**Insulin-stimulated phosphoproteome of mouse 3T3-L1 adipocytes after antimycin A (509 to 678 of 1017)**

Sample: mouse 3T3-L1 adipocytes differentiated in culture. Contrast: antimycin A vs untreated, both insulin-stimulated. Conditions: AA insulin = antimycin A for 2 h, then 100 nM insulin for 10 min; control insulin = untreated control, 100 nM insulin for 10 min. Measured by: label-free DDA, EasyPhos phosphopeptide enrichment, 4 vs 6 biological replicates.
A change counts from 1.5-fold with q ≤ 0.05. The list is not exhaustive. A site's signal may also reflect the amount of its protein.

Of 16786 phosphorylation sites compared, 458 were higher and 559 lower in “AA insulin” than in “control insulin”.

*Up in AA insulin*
Zinc finger CCCH domain-containing protein 13 (Zc3h13 S1090) [E9Q784]: 2.1x; Brain acid soluble protein 1 (Basp1 S217) [Q91XV3]: 2.1x; Sodium bicarbonate cotransporter 3 (Slc4a7 T276) [Q8BTY2]: 2.1x; Sodium-driven chloride bicarbonate exchanger (Slc4a10 S238) [Q5DTL9]: 2.1x; Immunoglobulin-binding protein 1 (Igbp1 S291) [Q61249]: 2.1x; Protein capicua homolog (Cic S774) [Q924A2]: 2.1x; BLOC-1-related complex subunit 6 (Borcs6 S173) [Q9D6W8]: 2.1x; Transcription factor Jun (Jun S63) [P05627]: 2x; G patch domain-containing protein 8 (Gpatch8 S733) [A2A6A1]: 2x; Transcription intermediary factor 1-beta (Trim28 S473) [Q62318]: 2x; Lymphocyte-specific protein 1 (Lsp1 S168) [P19973]: 2x; Serine/arginine repetitive matrix protein 1 (Srrm1 S731 and/or S733) [Q52KI8]: 2x; Zinc finger protein ubi-d4 (Dpf2 S142) [Q61103]: 2x; KN motif and ankyrin repeat domains 1 (Kank1 S887) [E9Q238]: 2x; 182 kDa tankyrase-1-binding protein (Tnks1bp1 S429) [P58871]: 2x; Sodium bicarbonate cotransporter 3 (Slc4a7 S275) [Q8BTY2]: 2x; Pericentriolar material 1 protein (Pcm1 S1185) [Q9R0L6]: 2x; Serine/arginine repetitive matrix protein 1 (Srrm1 S389) [Q52KI8]: 2x; Transmembrane protein 50A (Tmem50a S2) [Q9CXL1]: 2x; Caveolin-1 (Cav1 S9) [P49817]: 2x.
Serine/arginine repetitive matrix protein 1 (Srrm1 S645 and/or S647) [Q52KI8]: 2x; Interferon regulatory factor 2-binding protein 2 (Irf2bp2 S443) [E9Q1P8]: 2x; AHNAK nucleoprotein (Ahnak S5059) [E9Q616]: 2x; Ataxin-2 (Atxn2 S593) [O70305]: 1.9x; GTPase-activating Rap/Ran-GAP domain-like protein 3 (Garnl3 S449) [Q3V0G7]: 1.9x; Tensin-1 (Tns1 S1062) [E9Q0S6]: 1.9x; ADP-ribosylation factor GTPase-activating protein 2 (Arfgap2 S339) [Q99K28]: 1.9x; Serine/arginine-rich splicing factor 3 (Srsf3 S128 and/or S130) [P84104]: 1.9x; Myristoylated alanine-rich C-kinase substrate (Marcks S246) [P26645]: 1.9x; Alpha-endosulfine (Ensa S109) [P60840]: 1.9x; Melanoma inhibitory activity protein 2 (Mia2 S1117) [Q91ZV0]: 1.9x; Rho GDP-dissociation inhibitor 1 (Arhgdia S34) [Q99PT1]: 1.9x; Serine/arginine repetitive matrix protein 1 (Srrm1 S450) [Q52KI8]: 1.9x; LEM domain-containing protein 2 (Lemd2 S149) [Q6DVA0]: 1.9x; Serine/arginine-rich splicing factor 3 (Srsf3 S154) [P84104]: 1.9x; Sodium/hydrogen exchanger 6 (Slc9a6 S687) [A1L3P4]: 1.9x; AHNAK nucleoprotein (Ahnak S4678) [E9Q616]: 1.9x; Transmembrane and coiled-coil domain protein 3 (Tmcc3 S46) [Q8R310]: 1.9x; Tensin-1 (Tns1 S792) [E9Q0S6]: 1.9x; Protein DEK (Dek S55) [Q7TNV0]: 1.9x.
Coatomer subunit alpha (Copa S402) [Q8CIE6]: 1.9x; Serine/threonine-protein kinase ULK1 (Ulk1 S555) [O70405]: 1.9x; Serine/arginine repetitive matrix protein 1 (Srrm1 S781) [Q52KI8]: 1.9x; Serine/arginine repetitive matrix protein 1 (Srrm1 S779) [Q52KI8]: 1.9x; LEM domain-containing protein 2 (Lemd2 S150) [Q6DVA0]: 1.9x; E3 ubiquitin-protein ligase HUWE1 (Huwe1 S3758) [Q7TMY8]: 1.9x; Charged multivesicular body protein 4b (Chmp4b S184) [Q9D8B3]: 1.9x; Ankyrin repeat domain-containing protein 17 (Ankrd17 T5) [Q99NH0]: 1.9x; Nuclear receptor-interacting protein 1 (Nrip1 S799) [Q8CBD1]: 1.9x; AHNAK nucleoprotein (Ahnak S5292) [E9Q616]: 1.9x; Bcl-2-associated transcription factor 1 (Bclaf1 S198) [Q8K019]: 1.9x; 45 kDa calcium-binding protein (Sdf4 S93) [Q61112]: 1.9x; Protein FAM53A (Fam53a S119) [E9PV82]: 1.9x; Solute carrier family 2, facilitated glucose transporter member 4 (Slc2a4 S488) [P14142]: 1.9x; Serine/arginine repetitive matrix protein 1 (Srrm1 S816) [Q52KI8]: 1.9x; Conserved oligomeric Golgi complex subunit 3 (Cog3 S528) [Q8CI04]: 1.9x; Caspase-7 (Casp7 S18) [P97864]: 1.9x; Paxillin (Pxn T263) [Q8VI36]: 1.9x; Peptidyl-glycine alpha-amidating monooxygenase (Pam S925) [P97467]: 1.9x; Rab GTPase-activating protein 1 (Rabgap1 S56) [A2AWA9]: 1.9x.
Serine/arginine repetitive matrix protein 1 (Srrm1 S616) [Q52KI8]: 1.9x; Sodium bicarbonate cotransporter 3 (Slc4a7 S960) [Q8BTY2]: 1.9x; Serine/arginine-rich splicing factor 3 (Srsf3 S126) [P84104]: 1.8x; Band 4.1-like protein 1 (Epb41l1 S461 and/or S466) [Q9Z2H5]: 1.8x; Golgi reassembly-stacking protein 2 (Gorasp2 S411) [Q99JX3]: 1.8x; Treacle protein (Tcof1 S1303) [O08784]: 1.8x; Extended synaptotagmin-2 (Esyt2 S661) [Q3TZZ7]: 1.8x; Serine/arginine repetitive matrix protein 1 (Srrm1 S714) [Q52KI8]: 1.8x; Serine/arginine repetitive matrix protein 1 (Srrm1 S591 and/or T593) [Q52KI8]: 1.8x; Treacle protein (Tcof1 S1216) [O08784]: 1.8x; Serine/arginine repetitive matrix protein 1 (Srrm1 S626) [Q52KI8]: 1.8x; Osteoclast-stimulating factor 1 (Ostf1 S214) [Q62422]: 1.8x; Serine/arginine repetitive matrix protein 1 (Srrm1 S624) [Q52KI8]: 1.8x; U3 small nucleolar ribonucleoprotein protein MPP10 (Mphosph10 S346) [Q810V0]: 1.8x; TRAF-type zinc finger domain-containing protein 1 (Trafd1 S278) [Q3UDK1]: 1.8x; Serine/arginine repetitive matrix protein 1 (Srrm1 T600 and/or S602) [Q52KI8]: 1.8x; Bcl-2-like protein 13 (Bcl2l13 S285) [P59017]: 1.8x; Trafficking regulator of GLUT4 1 (Trarg1 S41) [Q8C838]: 1.8x; Y-box-binding protein 3 (Ybx3 S328) [Q9JKB3]: 1.8x; Biorientation of chromosomes in cell division protein 1-like 1 (Bod1l S2898) [E9Q6J5]: 1.8x.
TBC1 domain family member 1 (Tbc1d1 S231) [Q60949]: 1.8x; Bcl-2-associated transcription factor 1 (Bclaf1 T256) [Q8K019]: 1.8x; High mobility group nucleosome-binding domain-containing protein 3 (Hmgn3 S78) [Q9DCB1]: 1.8x; Serine/arginine repetitive matrix protein 1 (Srrm1 S810 and/or S822) [Q52KI8]: 1.8x; Src substrate cortactin (Cttn S405) [Q60598]: 1.8x.

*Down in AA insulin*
Insulin receptor substrate 1 (Irs1 S632) [P35569]: 1.9x; TBC1 domain family member 4 (Tbc1d4 S276) [Q8BYJ6]: 1.9x; Small ribosomal subunit protein eS6 (Rps6 S235) [P62754]: 1.9x; Ubiquitin carboxyl-terminal hydrolase MINDY-1 (Mindy1 S103) [Q76LS9]: 1.9x; Cordon-bleu protein-like 1 (Cobll1 S770) [Q3UMF0]: 1.9x; Ribosomal protein S6 kinase alpha-1 (Rps6ka1 S369) [P18653]: 1.9x; Disabled homolog 2-interacting protein (Dab2ip S992) [Q3UHC7]: 1.9x; R3H domain containing 1 (R3hdm1 S262) [E9Q9Q2]: 1.9x; OCIA domain-containing protein 1 (Ociad1 S211) [Q9CRD0]: 1.9x; Calcineurin-binding protein cabin-1 (Cabin1 S2126) [G3X8Q1]: 1.9x; Ribosomal protein S6 kinase beta-2 (Rps6kb2 T420) [Q9Z1M4]: 1.9x; RAC-beta serine/threonine-protein kinase (Akt2 S474) [Q60823]: 1.9x; ELAV-like protein 1 (Elavl1 S202) [P70372]: 1.8x; Pleckstrin homology domain-containing family G member 3 (Plekhg3 S1141) [Q4VAC9]: 1.8x; E3 ubiquitin-protein ligase AMFR (Amfr S542) [Q9R049]: 1.8x; TSC22 domain family protein 4 (Tsc22d4 S189) [Q9EQN3]: 1.8x; Meiosis regulator and mRNA stability factor 1 (Marf1 S65) [Q8BJ34]: 1.8x; Cordon-bleu protein-like 1 (Cobll1 S1266) [Q3UMF0]: 1.8x; 28S rRNA (cytosine-C(5))-methyltransferase (Nop2 S59) [Q922K7]: 1.8x; Ras-like protein family member 12 (Rasl12 S16) [Q08AT1]: 1.8x; Proteasome subunit alpha type-5 (Psma5 S16) [Q9Z2U1]: 1.8x; Dedicator of cytokinesis protein 5 (Dock5 S1832) [B2RY04]: 1.8x; Kinase (Itpkb S247) [B2RXC2]: 1.8x; Rho guanine nucleotide exchange factor 12 (Arhgef12 S341) [Q8R4H2]: 1.8x; Nuclear mitotic apparatus protein 1 (Numa1 S1974) [E9Q7G0]: 1.8x.
Heme oxygenase 1 (Hmox1 S242) [P14901]: 1.8x; Myocyte-specific enhancer factor 2D (Mef2d S121) [Q63943]: 1.8x; Hyccin (Hycc1 S453) [Q6P9N1]: 1.8x; Ribosomal protein S6 kinase beta-2 (Rps6kb2 S417) [Q9Z1M4]: 1.8x; Small ribosomal subunit protein eS6 (Rps6 S240) [P62754]: 1.8x; RNA-binding motif, single-stranded-interacting protein 2 (Rbms2 T38) [Q8VC70]: 1.8x; Arfaptin-1 (Arfip1 S79) [G5E8V9]: 1.8x; Echinoderm microtubule-associated protein-like 3 (Eml3 S199) [Q8VC03]: 1.8x; MAP kinase-interacting serine/threonine-protein kinase 2 (Mknk2 S74) [Q8CDB0]: 1.8x; Microtubule-associated serine/threonine-protein kinase 2 (Mast2 S1367) [Q60592]: 1.8x; Trinucleotide repeat-containing gene 6B protein (Tnrc6b S1194) [Q8BKI2]: 1.8x; Insulin receptor substrate 2 (Irs2 S385) [P81122]: 1.8x; Focal adhesion kinase 1 (Ptk2 S910) [P34152]: 1.8x; Pumilio homolog 1 (Pum1 S209) [Q80U78]: 1.8x; Glyceraldehyde-3-phosphate dehydrogenase (Gapdh S208) [P16858]: 1.8x; La ribonucleoprotein 1B (Larp1b S184) [F6U5V1]: 1.8x; Long-chain-fatty-acid--CoA ligase 1 (Acsl1 S74) [P41216]: 1.8x; Nucleoporin NUP35 (Nup35 T48) [Q8R4R6]: 1.8x; Ras association (RalGDS/AF-6) and pleckstrin homology domains 1 (Raph1 S858) [F2Z3U3]: 1.8x; Ras association (RalGDS/AF-6) and pleckstrin homology domains 1 (Raph1 S861) [F2Z3U3]: 1.8x; Selenocysteine insertion sequence-binding protein 2 (Secisbp2 S229) [Q3U1C4]: 1.8x; Repressor of RNA polymerase III transcription MAF1 homolog (Maf1 S75) [Q9D0U6]: 1.8x; Cytoplasmic dynein 1 intermediate chain 2 (Dync1i2 S81) [O88487]: 1.8x; SH3 and PX domain-containing protein 2A (Sh3pxd2a S1029) [O89032]: 1.8x; Cyclin-dependent kinase 16 (Cdk16 S153) [Q04735]: 1.8x.
Neuron navigator 1 (Nav1 S810) [Q8CH77]: 1.8x; Pleckstrin homology domain-containing family G member 3 (Plekhg3 S1129) [Q4VAC9]: 1.8x; RAF proto-oncogene serine/threonine-protein kinase (Raf1 S29) [Q99N57]: 1.8x; Terminal uridylyltransferase 4 (Tut4 S176) [B2RX14]: 1.8x; TBC1 domain family member 2A (Tbc1d2 T187) [B1AVH7]: 1.8x; Ferritin heavy chain (Fth1 S5) [P09528]: 1.8x; Nuclear receptor-binding protein (Nrbp1 S2) [Q99J45]: 1.8x; Triple functional domain protein (Trio S2462) [Q0KL02]: 1.8x; Protein DDI1 homolog 2 (Ddi2 S194) [A2ADY9]: 1.8x; Nuclear factor 1 A-type (Nfia S303) [Q02780]: 1.8x; Tensin-1 (Tns1 S575) [E9Q0S6]: 1.8x; WD repeat-containing protein 91 (Wdr91 S257) [Q7TMQ7]: 1.8x; Mitogen-activated protein kinase 1 (Mapk1 Y185) [P63085]: 1.8x; 55 kDa erythrocyte membrane protein (Mpp1 S57) [P70290]: 1.8x; Heterogeneous nuclear ribonucleoprotein U (Hnrnpu S4) [Q8VEK3]: 1.8x; Protein ITPRID2 (Itprid2 S643) [Q922B9]: 1.8x; Nuclear factor of activated T-cells, cytoplasmic 4 (Nfatc4 S212) [Q8K120]: 1.8x; 26S proteasome regulatory subunit 6A (Psmc3 S12) [O88685]: 1.8x; Signal transducer and activator of transcription 1 (Stat1 S727) [P42225]: 1.8x; Alsin (Als2 S477) [Q920R0]: 1.8x; Histone-lysine N-methyltransferase SETD1A (Setd1a T1174) [E9PYH6]: 1.8x; tRNA (guanine(6)-N(2))-methyltransferase THUMP3 (Thumpd3 S182) [P97770]: 1.8x; Zinc finger C3HC-type protein 1 (Zc3hc1 S328) [Q80YV2]: 1.8x; Death-inducer obliterator 1 (Dido1 S657) [Q8C9B9]: 1.8x; Nuclear receptor corepressor 1 (Ncor1 S509) [Q60974]: 1.8x.
TBC1 domain family member 4 (Tbc1d4 S673) [Q8BYJ6]: 1.8x; P2R1A-PPP2R2A-interacting phosphatase regulator 1 (Pabir1 S273) [Q9DB52]: 1.8x; Lysine-specific demethylase PHF2 (Phf2 S622) [Q9WTU0]: 1.8x; Zinc finger homeobox protein 4 (Zfhx4 S2706) [Q9JJN2]: 1.8x; Cordon-bleu protein-like 1 (Cobll1 S521) [Q3UMF0]: 1.7x; Protein ELYS (Ahctf1 S1092) [Q8CJF7]: 1.7x; Alpha-adducin (Add1 T610) [Q9QYC0]: 1.7x; IQ motif and SEC7 domain-containing protein 1 (Iqsec1 S179) [Q8R0S2]: 1.7x; 6-phosphofructo-2-kinase/fructose-2, 6-biphosphatase 3 splice variant 2 (Pfkfb3 S496) [A7UAK5]: 1.7x; Golgi reassembly-stacking protein 2 (Gorasp2 S418) [Q99JX3]: 1.7x.